# Whole-cell proteome of the human Ramos Burkitt lymphoma B cell line (rows 1–219 of 6579)

Ramos is a human Burkitt lymphoma cell line that is widely used as a model of B cells and of signaling from the B cell antigen receptor. These unedited Ramos cells were grown in medium with normal (light) lysine and arginine, and served as the reference for CRISPR knockouts of the phosphatase PTP1B, which dampens receptor signaling. Whole cells were lysed in urea, digested with trypsin and Lys-C, and the peptides were fractionated before mass spectrometry.

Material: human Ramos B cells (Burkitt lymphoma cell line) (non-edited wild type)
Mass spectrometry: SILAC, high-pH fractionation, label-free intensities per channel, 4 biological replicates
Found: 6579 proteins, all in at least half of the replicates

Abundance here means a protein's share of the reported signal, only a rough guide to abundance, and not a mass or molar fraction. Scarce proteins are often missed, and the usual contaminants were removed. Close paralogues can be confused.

| rank | gene | protein name | abundance (ppm) |
| --- | --- | --- | --- |
| 1 | ACTB | Actin, cytoplasmic 1 | 21000 |
| 2 | GAPDH | Glyceraldehyde-3-phosphate dehydrogenase | 19000 |
| 3 | H4C1 | Histone H4 | 13000 |
| 4 | EEF1A1/EEF1A1P5 | Elongation factor 1-alpha 1 | 11000 |
| 5 | HSPD1 | 60 kDa heat shock protein, mitochondrial | 11000 |
| 6 | HSP90AB1 | Heat shock protein HSP 90-beta | 9800 |
| 7 | EEF2 | Elongation factor 2 | 9700 |
| 8 | TUBB4B | Tubulin beta-4B chain | 9600 |
| 9 | TUBA1C | Tubulin alpha-1C chain | 9600 |
| 10 | PKM | Pyruvate kinase PKM | 8800 |
| 11 | LCP1 | Plastin-2 | 8700 |
| 12 | H2AC20/H2AC18/H2AC14/… | Histone H2A type 2-C | 8200 |
| 13 | HSPA8 | Heat shock cognate 71 kDa protein | 8200 |
| 14 | ATP5F1B | ATP synthase F(1) complex subunit beta, mitochondrial | 7700 |
| 15 | H2BC14/H2BC15/H2BC9/… | Histone H2B type 1-M | 7500 |
| 16 | ENO1 | Alpha-enolase | 7200 |
| 17 | HNRNPA2B1 | Heterogeneous nuclear ribonucleoproteins A2/B1 | 6000 |
| 18 | HSPA5 | Endoplasmic reticulum chaperone BiP | 5900 |
| 19 | LDHA | L-lactate dehydrogenase A chain | 5500 |
| 20 | FASN | Fatty acid synthase | 5400 |
| 21 | ATP5F1A | ATP synthase F(1) complex subunit alpha, mitochondrial | 5000 |
| 22 | PPIA | Peptidyl-prolyl cis-trans isomerase A | 4800 |
| 23 | HSP90AA1 | Heat shock protein HSP 90-alpha | 4800 |
| 24 | GSTP1 | Glutathione S-transferase P | 4800 |
| 25 | LDHB | L-lactate dehydrogenase B chain | 4700 |
| 26 | NCL | Nucleolin | 4700 |
| 27 | MDH2 | Malate dehydrogenase, mitochondrial | 4400 |
| 28 | NME2 | Nucleoside diphosphate kinase B | 4400 |
| 29 | ALDOA | Fructose-bisphosphate aldolase A | 4300 |
| 30 | MYH9 | Myosin-9 | 4300 |
| 31 | HNRNPA1/HNRNPA1L2 | Heterogeneous nuclear ribonucleoprotein A1 | 4300 |
| 32 | PRDX1 | Peroxiredoxin-1 | 4200 |
| 33 | HNRNPK | Heterogeneous nuclear ribonucleoprotein K | 3900 |
| 34 | PDIA3 | Protein disulfide-isomerase A3 | 3800 |
| 35 | EIF4A1 | Eukaryotic initiation factor 4A-I | 3600 |
| 36 | PRKDC | DNA-dependent protein kinase catalytic subunit | 3500 |
| 37 | CCT8 | T-complex protein 1 subunit theta | 3500 |
| 38 | PGK1 | Phosphoglycerate kinase 1 | 3400 |
| 39 | TUBB | Tubulin beta chain | 3300 |
| 40 | PFN1 | Profilin-1 | 3300 |
| 41 | CLTC | Clathrin heavy chain 1 | 3200 |
| 42 | SND1 | Staphylococcal nuclease domain-containing protein 1 | 3200 |
| 43 | NPM1 | Nucleophosmin | 3100 |
| 44 | CFL1 | Cofilin-1 | 3100 |
| 45 | HNRNPM | Heterogeneous nuclear ribonucleoprotein M | 3100 |
| 46 | TPI1 | Triosephosphate isomerase | 3100 |
| 47 | RPS27A | Ubiquitin-ribosomal protein eS31 fusion protein | 3000 |
| 48 | P4HB | Protein disulfide-isomerase | 3000 |
| 49 | ACLY | ATP-citrate synthase | 3000 |
| 50 | CCT2 | T-complex protein 1 subunit beta | 2900 |
| 51 | H3C15 | Histone H3.2 | 2900 |
| 52 | YWHAZ | 14-3-3 protein zeta/delta | 2900 |
| 53 | HNRNPC | Heterogeneous nuclear ribonucleoprotein C | 2900 |
| 54 | HSPA9 | Stress-70 protein, mitochondrial | 2900 |
| 55 | HNRNPU | Heterogeneous nuclear ribonucleoprotein U | 2800 |
| 56 | CCT5 | T-complex protein 1 subunit epsilon | 2800 |
| 57 | CCT3 | T-complex protein 1 subunit gamma | 2800 |
| 58 | CCT6A | T-complex protein 1 subunit zeta | 2600 |
| 59 | XRCC5 | X-ray repair cross-complementing protein 5 | 2600 |
| 60 | DHX9 | ATP-dependent RNA helicase A | 2500 |
| 61 | XRCC6 | X-ray repair cross-complementing protein 6 | 2500 |
| 62 | CSE1L | Exportin-2 | 2500 |
| 63 | RPS3 | Small ribosomal subunit protein uS3 | 2500 |
| 64 | EZR | Ezrin | 2500 |
| 65 | CCT4 | T-complex protein 1 subunit delta | 2500 |
| 66 | GPI | Glucose-6-phosphate isomerase | 2400 |
| 67 | TCP1 | T-complex protein 1 subunit alpha | 2400 |
| 68 | KPNB1 | Importin subunit beta-1 | 2300 |
| 69 | VCP | Transitional endoplasmic reticulum ATPase | 2300 |
| 70 | RPSA | Small ribosomal subunit protein uS2 | 2300 |
| 71 | HSP90B1 | Endoplasmin | 2300 |
| 72 | PARP1 | Poly [ADP-ribose] polymerase 1 | 2200 |
| 73 | PTBP1 | Polypyrimidine tract-binding protein 1 | 2200 |
| 74 | RPL4 | Large ribosomal subunit protein uL4 | 2200 |
| 75 | CCT7 | T-complex protein 1 subunit eta | 2200 |
| 76 | DYNC1H1 | Cytoplasmic dynein 1 heavy chain 1 | 2200 |
| 77 | SHMT2 | Serine hydroxymethyltransferase, mitochondrial | 2100 |
| 78 | GDI2 | Rab GDP dissociation inhibitor beta | 2100 |
| 79 | LRPPRC | Leucine-rich PPR motif-containing protein, mitochondrial | 2000 |
| 80 | TUFM | Elongation factor Tu, mitochondrial | 2000 |
| 81 | PCBP1 | Poly(rC)-binding protein 1 | 2000 |
| 82 | RPLP0/RPLP0P6 | Large ribosomal subunit protein uL10 | 2000 |
| 83 | PA2G4 | Proliferation-associated protein 2G4 | 1900 |
| 84 | PHGDH | D-3-phosphoglycerate dehydrogenase | 1900 |
| 85 | H1-2 | Histone H1.2 | 1900 |
| 86 | HSPE1 | 10 kDa heat shock protein, mitochondrial | 1900 |
| 87 | PABPC1/PABPC3 | Polyadenylate-binding protein 1 | 1900 |
| 88 | DDX5 | Probable ATP-dependent RNA helicase DDX5 | 1900 |
| 89 | EEF1G | Elongation factor 1-gamma | 1900 |
| 90 | PPIB | Peptidyl-prolyl cis-trans isomerase B | 1800 |
| 91 | YWHAE | 14-3-3 protein epsilon | 1800 |
| 92 | AHCY | Adenosylhomocysteinase | 1800 |
| 93 | ASNS | Asparagine synthetase [glutamine-hydrolyzing] | 1800 |
| 94 | HMGB1/HMGB1P1 | High mobility group protein B1 | 1800 |
| 95 | ATIC | Bifunctional purine biosynthesis protein ATIC | 1800 |
| 96 | RPS3A | Small ribosomal subunit protein eS1 | 1800 |
| 97 | EPRS1 | Bifunctional glutamate/proline--tRNA ligase | 1700 |
| 98 | CORO1A | Coronin-1A | 1700 |
| 99 | SYNCRIP | Heterogeneous nuclear ribonucleoprotein Q | 1700 |
| 100 | NUP205 | Nuclear pore complex protein Nup205 | 1700 |
| 101 | UBA1 | Ubiquitin-like modifier-activating enzyme 1 | 1700 |
| 102 | HNRNPA3 | Heterogeneous nuclear ribonucleoprotein A3 | 1700 |
| 103 | RPS4X | Small ribosomal subunit protein eS4, X isoform | 1700 |
| 104 | LMNB1 | Lamin-B1 | 1600 |
| 105 | UCHL1 | Ubiquitin carboxyl-terminal hydrolase isozyme L1 | 1600 |
| 106 | RPS7 | Small ribosomal subunit protein eS7 | 1600 |
| 107 | RACK1 | Small ribosomal subunit protein RACK1 | 1600 |
| 108 | CALR | Calreticulin | 1600 |
| 109 | RPL7 | Large ribosomal subunit protein uL30 | 1600 |
| 110 | PDIA4 | Protein disulfide-isomerase A4 | 1600 |
| 111 | ACTA1/ACTC1/ACTA2/… | Actin, alpha skeletal muscle | 1600 |
| 112 | RPLP2 | Large ribosomal subunit protein P2 | 1600 |
| 113 | CAD | Multifunctional protein CAD | 1600 |
| 114 | RPL3 | Large ribosomal subunit protein uL3 | 1600 |
| 115 | SFPQ | Splicing factor, proline- and glutamine-rich | 1500 |
| 116 | GCN1 | Stalled ribosome sensor GCN1 | 1500 |
| 117 | STIP1 | Stress-induced-phosphoprotein 1 | 1500 |
| 118 | IARS1 | Isoleucine--tRNA ligase, cytoplasmic | 1500 |
| 119 | ILF3 | Interleukin enhancer-binding factor 3 | 1500 |
| 120 | SPTAN1 | Spectrin alpha chain, non-erythrocytic 1 | 1500 |
| 121 | HNRNPD | Heterogeneous nuclear ribonucleoprotein D0 | 1500 |
| 122 | RPS16 | Small ribosomal subunit protein uS9 | 1500 |
| 123 | HSPH1 | Heat shock protein 105 kDa | 1500 |
| 124 | HNRNPR | Heterogeneous nuclear ribonucleoprotein R | 1500 |
| 125 | EIF5A | Eukaryotic translation initiation factor 5A-1 | 1400 |
| 126 | TKT | Transketolase | 1400 |
| 127 | TLN1 | Talin-1 | 1400 |
| 128 | DARS1 | Aspartate--tRNA ligase, cytoplasmic | 1400 |
| 129 | HYOU1 | Hypoxia up-regulated protein 1 | 1400 |
| 130 | EIF3A | Eukaryotic translation initiation factor 3 subunit A | 1400 |
| 131 | DDX39A | ATP-dependent RNA helicase DDX39A | 1400 |
| 132 | MATR3 | Matrin-3 | 1400 |
| 133 | HNRNPH1 | Heterogeneous nuclear ribonucleoprotein H | 1400 |
| 134 | GART | Trifunctional purine biosynthetic protein adenosine-3 | 1400 |
| 135 | GOT2 | Aspartate aminotransferase, mitochondrial | 1400 |
| 136 | MIF | Macrophage migration inhibitory factor | 1400 |
| 137 | GANAB | Neutral alpha-glucosidase AB | 1300 |
| 138 | YARS1 | Tyrosine--tRNA ligase, cytoplasmic | 1300 |
| 139 | HNRNPL | Heterogeneous nuclear ribonucleoprotein L | 1300 |
| 140 | SLC25A5 | ADP/ATP translocase 2 | 1300 |
| 141 | RPL5 | Large ribosomal subunit protein uL18 | 1300 |
| 142 | RAN | GTP-binding nuclear protein Ran | 1300 |
| 143 | PAICS | Bifunctional phosphoribosylaminoimidazole carboxylase/phosphoribosylaminoimidazole succinocarboxamide synthetase | 1300 |
| 144 | NONO | Non-POU domain-containing octamer-binding protein | 1300 |
| 145 | RPS2 | Small ribosomal subunit protein uS5 | 1300 |
| 146 | PSAT1 | Phosphoserine aminotransferase | 1300 |
| 147 | SET | Protein SET | 1300 |
| 148 | PPA1 | Inorganic pyrophosphatase | 1200 |
| 149 | RPL6 | Large ribosomal subunit protein eL6 | 1200 |
| 150 | DDX21 | Nucleolar RNA helicase 2 | 1200 |
| 151 | PHB1 | Prohibitin 1 | 1200 |
| 152 | IPO5 | Importin-5 | 1200 |
| 153 | SPTBN1 | Spectrin beta chain, non-erythrocytic 1 | 1200 |
| 154 | EEF1D | Elongation factor 1-delta | 1200 |
| 155 | CALM2 | Calmodulin | 1200 |
| 156 | HSPA4 | Heat shock 70 kDa protein 4 | 1200 |
| 157 | IQGAP1 | Ras GTPase-activating-like protein IQGAP1 | 1200 |
| 158 | HINT1 | Adenosine 5'-monophosphoramidase HINT1 | 1200 |
| 159 | GARS1 | Glycine--tRNA ligase | 1200 |
| 160 | TXNDC5 | Thioredoxin domain-containing protein 5 | 1200 |
| 161 | MCM5 | DNA replication licensing factor MCM5 | 1200 |
| 162 | MCM4 | DNA replication licensing factor MCM4 | 1200 |
| 163 | ACTN4 | Alpha-actinin-4 | 1200 |
| 164 | ARF1/ARF3 | ADP-ribosylation factor 1 | 1200 |
| 165 | SLC3A2 | Amino acid transporter heavy chain SLC3A2 | 1200 |
| 166 | CAND1 | Cullin-associated NEDD8-dissociated protein 1 | 1200 |
| 167 | DDX3X | ATP-dependent RNA helicase DDX3X | 1200 |
| 168 | SNRNP200 | U5 small nuclear ribonucleoprotein 200 kDa helicase | 1100 |
| 169 | CANX | Calnexin | 1100 |
| 170 | PCNA | Proliferating cell nuclear antigen | 1100 |
| 171 | VDAC1 | Non-selective voltage-gated ion channel VDAC1 | 1100 |
| 172 | MCM7 | DNA replication licensing factor MCM7 | 1100 |
| 173 | WARS1 | Tryptophan--tRNA ligase, cytoplasmic | 1100 |
| 174 | RPN1 | Dolichyl-diphosphooligosaccharide--protein glycosyltransferase subunit 1 | 1100 |
| 175 | YWHAG | 14-3-3 protein gamma | 1100 |
| 176 | PGAM1 | Phosphoglycerate mutase 1 | 1100 |
| 177 | AARS1 | Alanine--tRNA ligase, cytoplasmic | 1100 |
| 178 | FABP5 | Fatty acid-binding protein 5 | 1100 |
| 179 | MCM3 | DNA replication licensing factor MCM3 | 1100 |
| 180 | MTHFD1 | C-1-tetrahydrofolate synthase, cytoplasmic | 1100 |
| 181 | RPS8 | Small ribosomal subunit protein eS8 | 1000 |
| 182 | RPS9 | Small ribosomal subunit protein uS4 | 1000 |
| 183 | DHX15 | ATP-dependent RNA helicase DHX15 | 1000 |
| 184 | RPL12 | Large ribosomal subunit protein uL11 | 1000 |
| 185 | RPS15A | Small ribosomal subunit protein uS8 | 1000 |
| 186 | CS | Citrate synthase, mitochondrial | 1000 |
| 187 | RPS12 | Small ribosomal subunit protein eS12 | 1000 |
| 188 | LARS1 | Leucine--tRNA ligase, cytoplasmic | 1000 |
| 189 | TUBA4A | Tubulin alpha-4A chain | 1000 |
| 190 | RPL7A | Large ribosomal subunit protein eL8 | 1000 |
| 191 | XPO1 | Exportin-1 | 980 |
| 192 | MAPRE1 | Microtubule-associated protein RP/EB family member 1 | 980 |
| 193 | ATP1A1 | Sodium/potassium-transporting ATPase subunit alpha-1 | 970 |
| 194 | PSME1 | Proteasome activator complex subunit 1 | 970 |
| 195 | PSMD11 | 26S proteasome non-ATPase regulatory subunit 11 | 970 |
| 196 | RPS14 | Small ribosomal subunit protein uS11 | 960 |
| 197 | PHB2 | Prohibitin-2 | 960 |
| 198 | COPB1 | Coatomer subunit beta | 950 |
| 199 | RPL9 | Large ribosomal subunit protein uL6 | 950 |
| 200 | ACO2 | Aconitate hydratase, mitochondrial | 950 |
| 201 | MDH1 | Malate dehydrogenase, cytoplasmic | 940 |
| 202 | TOP1 | DNA topoisomerase 1 | 930 |
| 203 | MCM6 | DNA replication licensing factor MCM6 | 930 |
| 204 | TOP2A | DNA topoisomerase 2-alpha | 930 |
| 205 | SSB | Lupus La protein | 930 |
| 206 | GTF2I | General transcription factor II-I | 920 |
| 207 | TFRC | Transferrin receptor protein 1 | 920 |
| 208 | RUVBL1 | RuvB-like 1 | 920 |
| 209 | RPS18 | Small ribosomal subunit protein uS13 | 920 |
| 210 | PSMA5 | Proteasome subunit alpha type-5 | 900 |
| 211 | PSMD2 | 26S proteasome non-ATPase regulatory subunit 2 | 890 |
| 212 | ARHGDIB | Rho GDP-dissociation inhibitor 2 | 890 |
| 213 | RPS13 | Small ribosomal subunit protein uS15 | 890 |
| 214 | RPL10A | Large ribosomal subunit protein uL1 | 890 |
| 215 | SF3B1 | Splicing factor 3B subunit 1 | 880 |
| 216 | NAP1L1 | Nucleosome assembly protein 1-like 1 | 870 |
| 217 | COPA | Coatomer subunit alpha | 860 |
| 218 | PDIA6 | Protein disulfide-isomerase A6 | 860 |
| 219 | ANP32A | Acidic leucine-rich nuclear phosphoprotein 32 family member A | 860 |

Actin, GAPDH, histones, translation elongation factors, tubulins and chaperones lead the list, as expected for a rapidly dividing cultured cell. The leukocyte-specific actin-bundling protein plastin-2 (LCP1) ranks among the most abundant proteins, reflecting the cells' hematopoietic origin. Glutathione S-transferase P and peroxiredoxin-1 are also prominent. Values are each protein's share of the total measured intensity, not absolute amounts.